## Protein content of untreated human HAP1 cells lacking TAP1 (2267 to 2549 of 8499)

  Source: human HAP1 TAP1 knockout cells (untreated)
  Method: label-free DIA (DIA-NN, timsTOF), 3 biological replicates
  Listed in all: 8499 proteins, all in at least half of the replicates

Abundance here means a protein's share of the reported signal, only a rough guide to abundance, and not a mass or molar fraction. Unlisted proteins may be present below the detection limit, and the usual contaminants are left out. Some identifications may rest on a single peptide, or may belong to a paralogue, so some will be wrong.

| gene | description | amount (ppm) |
| --- | --- | --- |
| NEK9 | Serine/threonine-protein kinase Nek9 | 87 |
| MPZL1 | Myelin protein zero-like protein 1 | 87 |
| EPHA2 | Ephrin type-A receptor 2 | 87 |
| COIL | Coilin | 87 |
| SEC63 | Translocation protein SEC63 homolog | 86 |
| GPALPP1 | GPALPP motifs-containing protein 1 | 86 |
| PUM3 | Pumilio homolog 3 | 86 |
| BAZ1A | Bromodomain adjacent to zinc finger domain protein 1A | 86 |
| NACC1 | Nucleus accumbens-associated protein 1 | 86 |
| FLOT2 | Flotillin-2 | 86 |
| STX7 | Syntaxin-7 | 86 |
| SYAP1 | Synapse-associated protein 1 | 86 |
| DHRS4 | Dehydrogenase/reductase SDR family member 4 | 86 |
| SUZ12 | Polycomb protein SUZ12 | 86 |
| WAPL | Wings apart-like protein homolog | 86 |
| ZNF280C | Zinc finger protein 280C | 86 |
| GYS1 | Glycogen [starch] synthase, muscle | 86 |
| TEX264 | Testis-expressed protein 264 | 86 |
| CLPB | Mitochondrial disaggregase | 86 |
| TXLNG | Gamma-taxilin | 86 |
| THYN1 | Thymocyte nuclear protein 1 | 86 |
| FRG1 | Protein FRG1 | 86 |
| NELFCD | Negative elongation factor C/D | 86 |
| TAF9B | Transcription initiation factor TFIID subunit 9B | 86 |
| ACSL3 | Fatty acid CoA ligase Acsl3 | 86 |
| SH3PXD2B | SH3 and PX domain-containing protein 2B | 86 |
| MPHOSPH10 | U3 small nucleolar ribonucleoprotein protein MPP10 | 86 |
| OVCA2 | Esterase OVCA2 | 86 |
| FMR1 | Fragile X messenger ribonucleoprotein 1 | 86 |
| FAM162A | Protein FAM162A | 86 |
| HLA-A | HLA class I histocompatibility antigen, A alpha chain | 86 |
| TBL2 | Transducin beta-like protein 2 | 86 |
| NUBP1 | Cytosolic Fe-S cluster assembly factor NUBP1 | 86 |
| UNC45A | Protein unc-45 homolog A | 86 |
| MVD | Diphosphomevalonate decarboxylase | 85 |
| GPCPD1 | Glycerophosphocholine phosphodiesterase GPCPD1 | 85 |
| HTT | Huntingtin | 85 |
| FAM50A | Protein FAM50A | 85 |
| GOLIM4 | Golgi integral membrane protein 4 | 85 |
| NUDT16L1 | Tudor-interacting repair regulator protein | 85 |
| INTS2 | Integrator complex subunit 2 | 85 |
| AMPD2 | AMP deaminase 2 | 85 |
| ATG3 | Ubiquitin-like-conjugating enzyme ATG3 | 85 |
| UFM1 | Ubiquitin-fold modifier 1 | 85 |
| RPAP1 | RNA polymerase II-associated protein 1 | 85 |
| ARPC1B | Actin-related protein 2/3 complex subunit 1B | 85 |
| PPP4R3A | Serine/threonine-protein phosphatase 4 regulatory subunit 3A | 85 |
| GNA11 | Guanine nucleotide-binding protein subunit alpha-11 | 85 |
| OFD1 | Centriole and centriolar satellite protein OFD1 | 85 |
| ITPK1 | Inositol-tetrakisphosphate 1-kinase | 85 |
| PRKCI | Protein kinase C iota type | 85 |
| CLU | Clusterin | 85 |
| DNAJC11 | DnaJ homolog subfamily C member 11 | 85 |
| POU5F1 | POU domain, class 5, transcription factor 1 | 85 |
| ZNRD2 | Protein ZNRD2 | 85 |
| UTP6 | U3 small nucleolar RNA-associated protein 6 homolog | 85 |
| PLCB3 | 1-phosphatidylinositol 4,5-bisphosphate phosphodiesterase beta-3 | 85 |
| SCFD1 | Sec1 family domain-containing protein 1 | 85 |
| NARS2 | Asparaginyl-tRNA synthetase | 84 |
| ANKHD1 | Ankyrin repeat and KH domain-containing protein 1 | 84 |
| EML4 | Echinoderm microtubule-associated protein-like 4 | 84 |
| NOL6 | Nucleolar protein 6 | 84 |
| SAR1B | Small COPII coat GTPase SAR1B | 84 |
| GINS3 | DNA replication complex GINS protein PSF3 | 84 |
| OXA1L | Mitochondrial inner membrane protein OXA1L | 84 |
| RBM22 | Pre-mRNA-splicing factor RBM22 | 84 |
| SHMT1 | Serine hydroxymethyltransferase, cytosolic | 84 |
| TMEM263 | Transmembrane protein 263 | 84 |
| PRKAR1A | cAMP-dependent protein kinase type I-alpha regulatory subunit | 84 |
| TAMM41 | Phosphatidate cytidylyltransferase, mitochondrial | 84 |
| NOP9 | Nucleolar protein 9 | 84 |
| ARHGEF7 | Rho guanine nucleotide exchange factor 7 | 84 |
| PRC1 | Protein regulator of cytokinesis 1 | 84 |
| TAX1BP3 | Tax1-binding protein 3 | 84 |
| GEMIN4 | Gem-associated protein 4 | 84 |
| NOC3L | Nucleolar complex protein 3 homolog | 84 |
| BRD2 | Bromodomain-containing protein 2 | 84 |
| EHD1 | EH domain-containing protein 1 | 84 |
| EEA1 | Early endosome antigen 1 | 84 |
| SAPCD2 | Suppressor APC domain-containing protein 2 | 84 |
| SARS2 | Serine--tRNA ligase, mitochondrial | 84 |
| AATF | Protein AATF | 84 |
| ARRB2 | Beta-arrestin-2 | 84 |
| MRPL17 | Large ribosomal subunit protein bL17m | 84 |
| CDC20 | Cell division cycle protein 20 homolog | 83 |
| LSM2 | U6 snRNA-associated Sm-like protein LSm2 | 83 |
| IMPDH1 | Inosine-5'-monophosphate dehydrogenase 1 | 83 |
| MACROD1 | ADP-ribose glycohydrolase MACROD1 | 83 |
| POLR1E | DNA-directed RNA polymerase I subunit RPA49 | 83 |
| RBM15 | RNA-binding protein 15 | 83 |
| FAM3C | Protein FAM3C | 83 |
| TUBA1A | Tubulin alpha-1A chain | 83 |
| WDR70 | WD repeat-containing protein 70 | 83 |
| DUSP9 | Dual specificity protein phosphatase 9 | 83 |
| CASP3 | Caspase-3 | 83 |
| SEC62 | Translocation protein SEC62 | 83 |
| ELP2 | Elongator complex protein 2 | 83 |
| SHTN1 | Shootin-1 | 83 |
| IPO9 | Importin-9 | 83 |
| AARSD1 | Alanyl-tRNA editing protein Aarsd1 | 83 |
| COPS5 | COP9 signalosome complex subunit 5 | 83 |
| CLCC1 | Chloride channel CLIC-like protein 1 | 83 |
| LCMT1 | Leucine carboxyl methyltransferase 1 | 83 |
| PIK3C2A | Phosphatidylinositol 4-phosphate 3-kinase C2 domain-containing subunit alpha | 83 |
| RSU1 | Ras suppressor protein 1 | 83 |
| SPINT1 | Kunitz-type protease inhibitor 1 | 83 |
| CD2AP | CD2-associated protein | 83 |
| PTCD3 | Small ribosomal subunit protein mS39 | 83 |
| NMD3 | 60S ribosomal export protein NMD3 | 83 |
| GRHPR | Glyoxylate reductase/hydroxypyruvate reductase | 83 |
| SEMA4C | Semaphorin-4C | 83 |
| GMPPB | Mannose-1-phosphate guanylyltransferase catalytic subunit beta | 83 |
| ABI1 | Abl interactor 1 | 82 |
| HAUS5 | HAUS augmin-like complex subunit 5 | 82 |
| MTCH1 | Mitochondrial carrier homolog 1 | 82 |
| SNX6 | Sorting nexin-6 | 82 |
| MRPL9 | Large ribosomal subunit protein bL9m | 82 |
| WRNIP1 | ATPase WRNIP1 | 82 |
| DERL1 | Derlin-1 | 82 |
| OCIAD2 | OCIA domain-containing protein 2 | 82 |
| TIMELESS | Protein timeless homolog | 82 |
| MRPL53 | Large ribosomal subunit protein mL53 | 82 |
| WDR76 | WD repeat-containing protein 76 | 82 |
| ATP13A1 | Endoplasmic reticulum transmembrane helix translocase | 82 |
| SCARB2 | Lysosome membrane protein 2 | 82 |
| USP16 | Ubiquitin carboxyl-terminal hydrolase 16 | 82 |
| UBE4B | Ubiquitin conjugation factor E4 B | 82 |
| ABI2 | Abl interactor 2 | 82 |
| UAP1L1 | UDP-N-acetylhexosamine pyrophosphorylase-like protein 1 | 82 |
| ITCH | E3 ubiquitin-protein ligase Itchy homolog | 82 |
| SH3BP4 | SH3 domain-binding protein 4 | 82 |
| MMS19 | MMS19 nucleotide excision repair protein homolog | 82 |
| SLC25A33 | Solute carrier family 25 member 33 | 82 |
| CDC73 | Parafibromin | 82 |
| POLR2G | DNA-directed RNA polymerase II subunit RPB7 | 82 |
| CSNK2A2 | Casein kinase II subunit alpha' | 82 |
| ATP2B1 | Plasma membrane calcium-transporting ATPase 1 | 82 |
| PRKAG1 | 5'-AMP-activated protein kinase subunit gamma-1 | 82 |
| CFAP298 | Cilia- and flagella-associated protein 298 | 82 |
| SMARCE1 | SWI/SNF-related matrix-associated actin-dependent regulator of chromatin subfamily E member 1 | 82 |
| MRPL54 | Large ribosomal subunit protein mL54 | 82 |
| ZNF598 | E3 ubiquitin-protein ligase ZNF598 | 82 |
| UBE2H | Ubiquitin-conjugating enzyme E2 H | 82 |
| RRAS2 | Ras-related protein R-Ras2 | 82 |
| RBP1 | Retinol-binding protein 1 | 81 |
| BABAM1 | BRISC and BRCA1-A complex member 1 | 81 |
| PHAX | Phosphorylated adapter RNA export protein | 81 |
| NCAPH2 | Condensin-2 complex subunit H2 | 81 |
| COA7 | Cytochrome c oxidase assembly factor 7 | 81 |
| APPL1 | DCC-interacting protein 13-alpha | 81 |
| AFDN | Afadin | 81 |
| TRMT1L | tRNA (guanine(27)-N(2))-dimethyltransferase | 81 |
| DCTN3 | Dynactin subunit 3 | 81 |
| SMN1 | Survival motor neuron protein | 81 |
| DNPEP | Aspartyl aminopeptidase | 81 |
| KLC2 | Kinesin light chain 2 | 81 |
| GMFB | Glia maturation factor beta | 81 |
| PLCG1 | 1-phosphatidylinositol 4,5-bisphosphate phosphodiesterase gamma-1 | 81 |
| SLC39A10 | Zinc transporter ZIP10 | 81 |
| THOC6 | THO complex subunit 6 | 81 |
| NDUFA5 | NADH dehydrogenase [ubiquinone] 1 alpha subcomplex subunit 5 | 81 |
| FN3K | Fructosamine-3-kinase | 81 |
| RHOT1 | Mitochondrial Rho GTPase 1 | 81 |
| NUFIP2 | FMR1-interacting protein NUFIP2 | 81 |
| USP48 | Ubiquitin carboxyl-terminal hydrolase 48 | 81 |
| AAMP | Angio-associated migratory cell protein | 81 |
| KIF1C | Kinesin-like protein KIF1C | 81 |
| WDFY1 | WD repeat and FYVE domain-containing protein 1 | 81 |
| IGF2R | Cation-independent mannose-6-phosphate receptor | 81 |
| BUD13 | BUD13 homolog | 80 |
| KIF23 | Kinesin-like protein KIF23 | 80 |
| HEATR3 | HEAT repeat-containing protein 3 | 80 |
| LTV1 | Protein LTV1 homolog | 80 |
| COPE | Coatomer subunit epsilon | 80 |
| GAK | Cyclin-G-associated kinase | 80 |
| GTF3C3 | General transcription factor 3C polypeptide 3 | 80 |
| P4HA1 | Prolyl 4-hydroxylase subunit alpha-1 | 80 |
| TBCC | Tubulin-specific chaperone C | 80 |
| CHMP1B | Charged multivesicular body protein 1b | 80 |
| BAZ2A | Bromodomain adjacent to zinc finger domain protein 2A | 80 |
| GCFC2 | Intron Large complex component GCFC2 | 80 |
| RAB3GAP1 | Rab3 GTPase-activating protein catalytic subunit | 80 |
| VPS33B | Vacuolar protein sorting-associated protein 33B | 80 |
| RSF1 | Remodeling and spacing factor 1 | 80 |
| ZC3HC1 | Zinc finger C3HC-type protein 1 | 80 |
| MRPS26 | Small ribosomal subunit protein mS26 | 80 |
| EMC4 | ER membrane protein complex subunit 4 | 79 |
| SLK | STE20-like serine/threonine-protein kinase | 79 |
| CUL2 | Cullin-2 | 79 |
| WNK1 | Serine/threonine-protein kinase WNK1 | 79 |
| AP3M2 | AP-3 complex subunit mu-2 | 79 |
| NFATC2IP | NFATC2-interacting protein | 79 |
| GPX8 | Probable glutathione peroxidase 8 | 79 |
| ATL3 | Atlastin-3 | 79 |
| BABAM2 | BRISC and BRCA1-A complex member 2 | 79 |
| MRPL11 | Large ribosomal subunit protein uL11m | 79 |
| SLC25A22 | Mitochondrial glutamate carrier 1 | 79 |
| PHKB | Phosphorylase b kinase regulatory subunit beta | 79 |
| UBE2Z | Ubiquitin-conjugating enzyme E2 Z | 79 |
| KNSTRN | Small kinetochore-associated protein | 79 |
| PKN2 | Serine/threonine-protein kinase N2 | 79 |
| POLRMT | DNA-directed RNA polymerase, mitochondrial | 79 |
| CSNK1E | Casein kinase I isoform epsilon | 79 |
| RPF2 | Ribosome production factor 2 homolog | 79 |
| SUMO1 | Small ubiquitin-related modifier 1 | 79 |
| STAM | Signal transducing adapter molecule 1 | 79 |
| LANCL1 | Glutathione S-transferase LANCL1 | 79 |
| TPP1 | Tripeptidyl-peptidase 1 | 79 |
| SLC27A4 | Long-chain fatty acid transport protein 4 | 79 |
| DPYSL4 | Dihydropyrimidinase-related protein 4 | 79 |
| INTS3 | Integrator complex subunit 3 | 79 |
| DCLK1 | Serine/threonine-protein kinase DCLK1 | 79 |
| POLD3 | DNA polymerase delta subunit 3 | 79 |
| MRPL58 | Large ribosomal subunit protein mL62 | 79 |
| ZNF787 | Zinc finger protein 787 | 79 |
| DDX10 | Probable ATP-dependent RNA helicase DDX10 | 79 |
| TUT7 | Terminal uridylyltransferase 7 | 79 |
| LONP2 | Lon protease homolog 2, peroxisomal | 79 |
| BPHL | Serine hydrolase BPHL | 79 |
| GLS | Glutaminase kidney isoform, mitochondrial | 79 |
| RBBP5 | Retinoblastoma-binding protein 5 | 79 |
| ABHD14B | Putative protein-lysine deacylase ABHD14B | 79 |
| CRNKL1 | Crooked neck-like protein 1 | 79 |
| TMA16 | Translation machinery-associated protein 16 | 79 |
| SYNGR2 | Synaptogyrin-2 | 79 |
| QDPR | Dihydropteridine reductase | 79 |
| CHEK2 | Serine/threonine-protein kinase Chk2 | 78 |
| WDR74 | WD repeat-containing protein 74 | 78 |
| RABL3 | Rab-like protein 3 | 78 |
| SLC38A5 | Sodium-coupled neutral amino acid transporter 5 | 78 |
| TPM2 | Tropomyosin beta chain | 78 |
| PTPN2 | Tyrosine-protein phosphatase non-receptor type 2 | 78 |
| CCDC12 | Coiled-coil domain-containing protein 12 | 78 |
| MYD88 | Myeloid differentiation primary response protein MyD88 | 78 |
| GMPR2 | GMP reductase 2 | 78 |
| BRI3BP | BRI3-binding protein | 78 |
| MRPS15 | Small ribosomal subunit protein uS15m | 78 |
| SNX27 | Sorting nexin-27 | 78 |
| GOLPH3 | Golgi phosphoprotein 3 | 78 |
| TMX3 | Protein disulfide-isomerase TMX3 | 78 |
| TTN | Titin | 78 |
| GMNN | Geminin | 78 |
| ZNF638 | Zinc finger protein 638 | 78 |
| PACSIN3 | Protein kinase C and casein kinase substrate in neurons protein 3 | 78 |
| PITRM1 | Presequence protease, mitochondrial | 78 |
| ATP6AP2 | Renin receptor | 78 |
| SELENOH | Selenoprotein H | 78 |
| DERL2 | Derlin-2 | 78 |
| TEX10 | Testis-expressed protein 10 | 78 |
| UBQLN2 | Ubiquilin-2 | 78 |
| DPPA4 | Developmental pluripotency-associated protein 4 | 78 |
| TSNAX | Translin-associated protein X | 78 |
| MRPL19 | Large ribosomal subunit protein bL19m | 78 |
| COPG2 | Coatomer subunit gamma-2 | 77 |
| ACSL1 | Long-chain-fatty-acid--CoA ligase 1 | 77 |
| CDKAL1 | Threonylcarbamoyladenosine tRNA methylthiotransferase | 77 |
| NXF1 | Nuclear RNA export factor 1 | 77 |
| MYADM | Myeloid-associated differentiation marker | 77 |
| PAK1IP1 | p21-activated protein kinase-interacting protein 1 | 77 |
| TFB2M | Dimethyladenosine transferase 2, mitochondrial | 77 |
| SYMPK | Symplekin | 77 |
| CDK5 | Cyclin-dependent kinase 5 | 77 |
| MAP1S | Microtubule-associated protein 1S | 77 |
| PPP1R14B | Protein phosphatase 1 regulatory subunit 14B | 77 |
| PDCL | Phosducin-like protein | 77 |
| ADD3 | Gamma-adducin | 77 |
| MPHOSPH8 | M-phase phosphoprotein 8 | 77 |
| ACADVL | Very long-chain specific acyl-CoA dehydrogenase, mitochondrial | 77 |
| MCAT | Malonyl-CoA-acyl carrier protein transacylase, mitochondrial | 77 |
| MTA3 | Metastasis-associated protein MTA3 | 77 |
| SEC24A | Protein transport protein Sec24A | 77 |
| FECH | Ferrochelatase, mitochondrial | 77 |
| SATB1 | DNA-binding protein SATB1 | 77 |
| NPTN | Neuroplastin | 77 |
| KNTC1 | Kinetochore-associated protein 1 | 77 |
| TBC1D15 | TBC1 domain family member 15 | 77 |
| YIPF6 | Protein YIPF6 | 77 |
| ERO1A | ERO1-like protein alpha | 77 |
| DHX29 | ATP-dependent RNA helicase DHX29 | 77 |
| TAF2 | Transcription initiation factor TFIID subunit 2 | 77 |
| ACAA1 | 3-ketoacyl-CoA thiolase, peroxisomal | 77 |
| UAP1 | UDP-N-acetylhexosamine pyrophosphorylase | 77 |
| GNAQ | Guanine nucleotide-binding protein G(q) subunit alpha | 77 |